Title: PARK7 (Parkinson disease protein 7) in Homo sapiens [Q99497] (entries 1 to 278 of 1394)

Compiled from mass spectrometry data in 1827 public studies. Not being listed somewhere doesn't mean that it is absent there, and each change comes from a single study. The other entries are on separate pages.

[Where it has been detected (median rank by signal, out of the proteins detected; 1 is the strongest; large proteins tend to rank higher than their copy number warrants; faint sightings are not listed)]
differentiated neurons; #21 of 3200 (1 study)
2-cell embryo; #29 of 6100 (1 study)
prostate cancer organoids; #34 of 7100 (1 study)
germinal vesicle oocytes; #32 of 6000 (1 study)
mammary xenograft tumor (Homo sapiens with Mus musculus); #40 of 8100 (1 study)
VL-17A cells; #41 of 6100 (1 study)
motor cortex; #30 of 3000 (1 study)
SaOS-2 cells; #51 of 7000 (1 study)
LNCaP AI cells; #52 of 6700 (1 study)
hepatic progenitor cells; #38 of 3400 (1 study)
NBL-S cells; #42 of 3900 (1 study)
blastocyst; #52 of 5800 (1 study)
neuroepithelial stem cells; #40 of 3200 (1 study)
HEL92.1.7 cells; #56 of 5800 (1 study)
SU-DIPGXIII cells; #40 of 2600 (1 study)
iPSC-derived astrocytes (Homo sapiens with JC polyomavirus); #71 of 7600 (1 study)
medulloblastoma; #76 of 7700 (2 studies, 74 to 78)
medulloblastoma tumor; #82 of 8300 (1 study)
NLF cells; #57 of 3600 (1 study)
LNCaP cells; #68 of 5000 (8 studies, middle half 60 to 130)
pancreatic cancer cell lines; #60 of 3500 (1 study)
exocrine pancreas; #78 of 5800 (2 studies, 36 to 120)
brain organoids (Homo sapiens with Oropouche virus); #74 of 5200 (1 study)
double-positive cells; #79 of 5800 (1 study)
PANC-1 and stellate cell co-culture; #49 of 2200 (1 study)
neural retina; #30 of 810 (1 study)
dorsolateral prefrontal cortex; #58 of 2800 (1 study)
retina; #70 of 4100 (2 studies, 43 to 97)
seminal plasma; #31 of 780 (1 study)
neurons; #85 of 5800 (1 study)
Ewing sarcoma cells; #96 of 7300 (1 study)
lens; #34 of 880 (2 studies, 17 to 51)
chronic lymphocytic leukemia cells; #71 of 3800 (3 studies, 24 to 88)
hepatocyte-like cells; #66 of 3300 (1 study)
lymph node; #52 of 2000 (1 study)
pericytes (Homo sapiens with Severe acute respiratory syndrome coronavirus 2); #95 of 6500 (1 study)
iPSC-derived midbrain dopaminergic neurons; #98 of 6800 (2 studies, 96 to 99)
VCaP cells; #94 of 6300 (2 studies, 34 to 160)
SET-2 cells; #93 of 5900 (1 study)
telencephalic organoids; #93 of 5900 (1 study)
Merkel cell carcinoma xenograft tumor (Homo sapiens with Mus musculus); #130 of 11000 (1 study)
SK-MEL-28 cells; #100 of 7000 (2 studies)
JeKo-1 cells; #92 of 5500 (1 study)
pericytes (Homo sapiens with Human immunodeficiency virus 1 with Severe acute respiratory syndrome coronavirus 2); #100 of 6500 (1 study)
Mono-Mac-6 cells; #97 of 6000 (1 study)
143B cells; #86 of 4500 (1 study)
leukemic stem/progenitor cells; #120 of 7800 (1 study)
WM239A cells; #110 of 7200 (1 study)
air-liquid interface bronchial epithelial cultures (Homo sapiens with Rhinovirus C); #58 of 1900 (1 study)
naive T cells; #98 of 5400 (1 study)
SKM-1 cells; #100 of 6000 (1 study)
LP-1 cells; #120 of 8100 (1 study)
OCI-AML3 cells; #91 of 4300 (3 studies, 75 to 150)
BEAS-2B cells; #70 of 2500 (3 studies, 62 to 440)
EBC-1 cells; #99 of 5000 (2 studies, 72 to 130)
mobilized peripheral blood CD34+ cells; #130 of 8300 (1 study)
dermal interstitial fluid; #51 of 1300 (1 study)
memory T cells; #110 of 5500 (1 study)
SNU-387 cells; #120 of 6300 (2 studies, 88 to 140)
DU145 cells; #120 of 6200 (2 studies, 76 to 160)
microglia; #120 of 7200 (1 study)
hippocampal graft (Homo sapiens with Mus musculus); #130 of 7600 (1 study)
A375R cells; #110 of 5600 (1 study)
anterior lens capsule; #110 of 5500 (1 study)
synovial fibroblasts; #95 of 4100 (2 studies, 53 to 140)
dentate gyrus; #100 of 4900 (1 study)
BxPC-3 cells; #80 of 2800 (4 studies, 64 to 150)
SH-SY5Y cells; #130 of 7100 (16 studies, middle half 72 to 260)
H1792 cells; #81 of 2900 (1 study)
choroid plexus organoids; #120 of 6300 (1 study)
MD55A3 cells; #130 of 7700 (1 study)
trophectoderm-like cells; #140 of 8600 (1 study)
cartilage chondrocytes; #87 of 3100 (1 study)
H4 neuroglioma cells; #93 of 3500 (1 study)
thymus; #88 of 3100 (1 study)
SCaBER cells; #120 of 5400 (1 study)
NB4 cells; #110 of 4900 (2 studies, 110 to 120)
OVCAR-3 cells; #140 of 7300 (3 studies, 82 to 1300)
KG-1a cells; #120 of 6000 (1 study)
PL-21 cells; #120 of 5700 (1 study)
A2780 cells; #130 of 6100 (4 studies, 60 to 440)
HMEC-1 cells; #96 of 3300 (1 study)
pancreatic islets; #110 of 4700 (3 studies, 77 to 120)
cerebellum; #100 of 3700 (5 studies, 83 to 180)
occipital cortex; #100 of 3800 (1 study)
CD34+ hematopoietic stem/progenitor cells; #140 of 7000 (1 study)
skin organoid epidermis; #140 of 7100 (1 study)
OPM-2 cells; #150 of 8100 (1 study)
KG-1 cells; #130 of 6000 (1 study)
BT40 cells; #120 of 4600 (1 study)
thyroid gland; #110 of 4000 (3 studies, 73 to 130)
oocytes; #75 of 1900 (1 study)
HEK293 Flp-In cells; #160 of 8400 (1 study)
semen; #61 of 1300 (2 studies, 34 to 88)
UT-7 cells; #130 of 5900 (1 study)
SEM cells; #160 of 8100 (1 study)
peripheral blood leukocytes; #110 of 4100 (1 study)
medulla oblongata; #95 of 2900 (1 study)
differentiated neural progenitor cells; #140 of 5900 (1 study)
22Rv1 cells; #130 of 5100 (9 studies, middle half 100 to 210)
left atrium; #130 of 5300 (1 study)
MM6 cells; #140 of 5900 (1 study)
iPSC-derived retinal pigment epithelium; #160 of 7600 (1 study)
PLB-985 cells; #140 of 5900 (1 study)
PANC-1 cells; #130 of 5300 (9 studies, middle half 110 to 170)
endometrium; #110 of 4000 (1 study)
A375 cells; #140 of 5600 (16 studies, middle half 96 to 230)
SeAx cells; #110 of 3500 (1 study)
U251 cells; #130 of 5400 (3 studies, 110 to 210)
dental pulp; #54 of 870 (1 study)
alveolar type 2 epithelial cells; #94 of 2600 (1 study)
HUVEC-CS cells; #140 of 5900 (1 study)
U-937 cells; #130 of 4900 (7 studies, 99 to 420)
melanoma tumor; #100 of 2700 (1 study)
LOUCY cells; #120 of 3600 (1 study)
ML-2 cells; #150 of 5800 (1 study)
LPS141 cells; #160 of 6600 (1 study)
CFPAC-1 cells; #92 of 2200 (2 studies, 90 to 93)
QBI-293 cells; #160 of 7000 (1 study)
Hs 766T cells; #96 of 2400 (2 studies, 83 to 110)
HGEK-16 gingival keratinocytes (Homo sapiens with Aggregatibacter aphrophilus with Aggregatibacter actinomycetemcomitans); #110 of 3300 (1 study)
colon submucosa/wall; #110 of 3000 (1 study)
mature monocyte-derived dendritic cells (Homo sapiens with human herpesvirus 1); #120 of 3800 (1 study)
reticulocytes; #68 of 1200 (1 study)
white matter; #89 of 2000 (6 studies, 57 to 800)
bone marrow leukemic blasts; #93 of 2200 (1 study)
LGG275 astrocytoma cells; #150 of 5300 (1 study)
prostate; #100 of 2500 (5 studies, 73 to 130)
small airway; #100 of 2600 (1 study)
SD-1 cells; #150 of 5700 (1 study)
frontal cortex; #120 of 3500 (6 studies, 57 to 180)
stem cell-derived islets; #140 of 4700 (1 study)
iPSC-derived cardiomyocyte differentiation culture; #130 of 4400 (1 study)
T-ALL cells; #140 of 4800 (2 studies, 110 to 170)
differentiated SH-SY5Y cells; #74 of 1300 (1 study)
OCI-AML5 cells; #160 of 5900 (1 study)
MOLT-16 cells; #120 of 3400 (1 study)
endothelial colony forming cells; #190 of 8300 (1 study)
NCI-H23 cells; #150 of 5400 (2 studies, 88 to 220)
pancreatic ductal adenocarcinoma xenograft (Homo sapiens with Mus musculus); #110 of 2800 (1 study)
lymphoma cell lines; #200 of 9100 (1 study)
HEL cells; #150 of 5500 (1 study)
red blood cells; #46 of 480 (8 studies, middle half 40 to 56)
right atrium; #150 of 5200 (2 studies, 120 to 180)
iPSC-derived midbrain progenitor cells; #170 of 6700 (1 study)
cerebral cortex; #140 of 4600 (6 studies, 63 to 300)
mature monocyte-derived dendritic cells (Homo sapiens with human herpesvirus 2); #130 of 3800 (1 study)
SK-BR-3 cells; #160 of 5600 (3 studies, 51 to 390)
monocyte-derived mature dendritic cells (Homo sapiens with Human alphaherpesvirus 2); #130 of 3900 (1 study)
U-87 MG cells; #150 of 5200 (4 studies, 110 to 780)
SIG-M5 cells; #160 of 5800 (1 study)
glioblastoma; #120 of 3400 (8 studies, middle half 96 to 210)
HGEK-16 gingival keratinocytes (Homo sapiens with Aggregatibacter actinomycetemcomitans); #120 of 3300 (1 study)
hippocampus; #140 of 4100 (4 studies, 93 to 270)
293T cells (Homo sapiens with Severe acute respiratory syndrome coronavirus 2); #190 of 7600 (1 study)
HGEK-16 gingival keratinocytes (Homo sapiens with Aggregatibacter aphrophilus); #120 of 3300 (1 study)
SW620 cells; #150 of 5000 (6 studies, 130 to 500)
A549-ACE2 cells (Homo sapiens with Severe acute respiratory syndrome-related coronavirus); #160 of 5700 (1 study)
amygdala; #89 of 1700 (1 study)
NCI-H2030 cells; #160 of 5600 (2 studies, 120 to 200)
Capan-2 cells; #110 of 2400 (3 studies, 85 to 140)
mature monocyte-derived dendritic cells; #130 of 3800 (1 study)
iPSC-derived neurons; #180 of 6800 (6 studies, 86 to 980)
patient-derived glioblastoma cells; #140 of 4100 (1 study)
induced neurons; #170 of 5900 (5 studies, 80 to 330)
stratum corneum; #93 of 1800 (2 studies, 39 to 150)
Jurkat cells; #150 of 5000 (20 studies, middle half 130 to 250)
SK-OV-3 cells; #130 of 3400 (6 studies, 21 to 500)
NT2 cells; #170 of 6100 (2 studies, 150 to 190)
neural stem cells; #200 of 8400 (2 studies, 99 to 300)
A549 cells (Homo sapiens with Influenza B virus); #160 of 5300 (1 study)
H9 embryonic stem cells; #150 of 4600 (1 study)
ME-1 cells; #170 of 5800 (1 study)
ChiPS4 cells; #140 of 3900 (1 study)
AC16 cells; #180 of 6500 (2 studies, 120 to 240)
SK-MEL-239 cells; #150 of 4700 (1 study)
Kasumi-1 cells; #150 of 4500 (3 studies, 120 to 180)
HPAC cells; #110 of 2400 (3 studies, 110 to 150)
regulatory T cells; #120 of 3100 (1 study)
RPMI-8226 cells; #160 of 4900 (3 studies, 48 to 290)
SKOV3-IP1 cells; #180 of 6300 (1 study)
trigeminal ganglion; #110 of 2300 (1 study)
THP-1 cells (Homo sapiens with Semliki Forest virus); #160 of 4900 (1 study)
heart left ventricle; #130 of 3100 (5 studies, 72 to 310)
EOL-1 cells; #170 of 5900 (1 study)
lung adenocarcinoma cells; #170 of 5600 (3 studies, 150 to 230)
H1299 cells; #200 of 7300 (3 studies, 99 to 870)
testicular peritubular cells; #120 of 2600 (2 studies, 75 to 160)
SUIT-2 cells; #110 of 2300 (2 studies, 100 to 120)
conventional CD4+ T cells; #130 of 3000 (1 study)
OECM-1 cells; #190 of 6700 (1 study)
iPSC-derived myoblasts; #180 of 5700 (1 study)
MV4-11 cells; #180 of 6300 (6 studies, 130 to 330)
bone marrow plasma cells; #160 of 4900 (2 studies, 120 to 200)
P12-ICHIKAWA cells; #130 of 3300 (1 study)
U1 cells (Homo sapiens with Human immunodeficiency virus 1); #190 of 6400 (1 study)
KARPAS-45 cells; #140 of 3400 (1 study)
umbilical cord blood; #110 of 2200 (1 study)
liver endothelial cells; #220 of 8400 (1 study)
PC-3 cells; #180 of 5800 (10 studies, middle half 150 to 340)
OE19 cells; #130 of 3200 (1 study)
HCC1937 cells; #150 of 4100 (1 study)
myoblasts (Homo sapiens with Zika virus); #140 of 3300 (1 study)
monocyte-derived mature dendritic cells; #150 of 3900 (1 study)
breast milk; #51 of 460 (1 study)
articular chondrocytes; #150 of 4000 (2 studies, 42 to 260)
AGS cells; #170 of 5300 (3 studies, 170 to 360)
DAOY cells; #180 of 5900 (2 studies, 140 to 230)
pluripotent stem cell-derived neurons; #150 of 4100 (1 study)
parietal cortex; #140 of 3700 (1 study)
honeycomb cyst airway; #140 of 3500 (1 study)
high-grade glioma; #140 of 3500 (2 studies, 99 to 180)
pancreatic duct-like organoids; #170 of 5200 (2 studies, 82 to 260)
temporal lobe; #150 of 3800 (1 study)
DKFZ-BT40 cells; #180 of 5600 (1 study)
Flp-In 293 cells; #210 of 7700 (1 study)
ovarian tumor; #210 of 7300 (3 studies, 180 to 330)
dental pulp stem cells; #160 of 4400 (1 study)
adrenal gland; #190 of 6300 (3 studies, 140 to 350)
nasal epithelium ALI culture; #160 of 4300 (1 study)
valve interstitial cells; #210 of 7600 (1 study)
LX-2 cells; #210 of 7300 (2 studies, 200 to 220)
AsPC-1 cells; #160 of 4000 (3 studies, 150 to 410)
soleus muscle; #170 of 4700 (2 studies, 150 to 190)
A549-ACE2 cells (Homo sapiens with Severe acute respiratory syndrome coronavirus 2); #190 of 5700 (3 studies, 160 to 620)
monocyte-derived mature dendritic cells (Homo sapiens with Human alphaherpesvirus 1); #150 of 3900 (1 study)
brain endothelial cells; #230 of 8500 (1 study)
HepAD38 cells; #160 of 4400 (1 study)
RS4;11 cells; #190 of 5800 (1 study)
HD-MB03 cells; #160 of 4300 (2 studies, 150 to 180)
786-O cells; #110 of 1900 (2 studies, 75 to 140)
MEG-01 cells; #210 of 7300 (2 studies, 97 to 330)
BLM cells; #220 of 7700 (1 study)
pericytes; #200 of 6500 (1 study)
premotor cortex; #150 of 3700 (1 study)
cerebral organoids; #180 of 5400 (9 studies, middle half 120 to 260)
synovial membrane; #210 of 7000 (1 study)
pancreatic ductal adenocarcinoma cells; #96 of 1400 (1 study)
THP-1 cells (Homo sapiens with Mycobacterium marinum); #140 of 3100 (1 study)
pancreatic stellate cells; #130 of 2600 (2 studies, 78 to 180)
kidney endothelial cells; #230 of 8500 (1 study)
tumor interstitial fluid; #94 of 1400 (2 studies, 59 to 130)
BJ-5ta cells; #200 of 6400 (1 study)
2102Ep cells; #140 of 3200 (1 study)
HGEK-16 gingival keratinocytes; #140 of 3100 (1 study)
tumor; #200 of 6200 (1 study)
SGBS preadipocytes; #130 of 2600 (1 study)
pancreatic tumor; #180 of 5100 (4 studies, 55 to 590)
KKU-100 cells; #29 of 130 (1 study)
intestinal organoid monolayers (Homo sapiens with microbial community); #200 of 6300 (1 study)
hESC-derived organoids; #220 of 7200 (1 study)
aortic endothelial cells; #200 of 6100 (2 studies, 180 to 230)
intestinal epithelial cell monolayers; #190 of 5500 (1 study)
K562 cells; #200 of 5900 (23 studies, middle half 140 to 330)
A549-ACE2 cells; #200 of 5700 (3 studies, 150 to 680)
Expi293F cells; #150 of 3400 (1 study)
stem cell-derived cardiomyocyte aggregates; #160 of 4000 (1 study)
ReN-derived astrocytes; #120 of 2300 (1 study)
olfactory bulb; #140 of 3000 (2 studies, 93 to 190)
HT-29 cells; #220 of 7100 (6 studies, 150 to 880)
skin tumor; #150 of 3500 (2 studies, 130 to 180)
HEK293 cells; #190 of 5300 (54 studies, middle half 140 to 250)
retinal pigment epithelium; #220 of 7100 (1 study)
prostate tumor xenograft; #100 of 1500 (1 study)
pancreatic neuroendocrine neoplasm; #220 of 7000 (1 study)
frontal lobe; #140 of 3000 (1 study)
N/TERT keratinocytes; #180 of 4700 (1 study)
cardiac endothelial cells; #240 of 8400 (1 study)
CD8+ T cell clones; #140 of 2800 (1 study)
cortical organoids; #180 of 4800 (5 studies, 88 to 530)
teratoma; #150 of 3400 (1 study)
QH cells; #160 of 3500 (1 study)
rectal cancer; #170 of 4000 (1 study)
gastric cancer cell lines; #230 of 7500 (1 study)
liver metastasis; #220 of 7000 (1 study)
iPSC-derived dopaminergic neurons; #250 of 8800 (1 study)
HPDE cells; #130 of 2500 (1 study)
iPSC-derived astrocytes; #220 of 6800 (4 studies, 73 to 680)